**Temperature effect on polar metabolites in the Antarctic sea-ice diatom Nitzschia lecointei at salinity 32**

Axenic cultures of the Antarctic sea-ice diatom Nitzschia lecointei were grown to exponential phase at -1 °C or 4 °C in medium of salinity 32. Cells were filtered and extracted, and polar metabolites were measured by targeted HILIC LC-MS on a triple quadrupole in positive mode. Sea-ice algae face seasonal swings in temperature and brine salinity and accumulate small organic compatible solutes to balance osmotic and cold stress.

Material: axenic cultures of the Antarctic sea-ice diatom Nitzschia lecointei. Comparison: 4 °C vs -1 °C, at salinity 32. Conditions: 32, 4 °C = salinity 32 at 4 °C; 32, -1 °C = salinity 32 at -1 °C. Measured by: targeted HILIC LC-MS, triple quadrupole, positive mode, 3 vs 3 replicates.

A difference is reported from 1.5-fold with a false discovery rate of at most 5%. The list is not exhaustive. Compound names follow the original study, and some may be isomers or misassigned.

Of 38 compounds tested, none was higher and 1 lower in “32, 4 °C” than in “32, -1 °C”.

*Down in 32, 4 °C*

| molecule | factor | replicates agreeing | q |
| --- | --- | --- | --- |
| Glucosylglycerol | 2.2-fold | 3/3 | 0.001 |

Glucosylglycerol, a glycoside that serves as a compatible solute in several microalgae and cyanobacteria, was lower in the warmer cultures.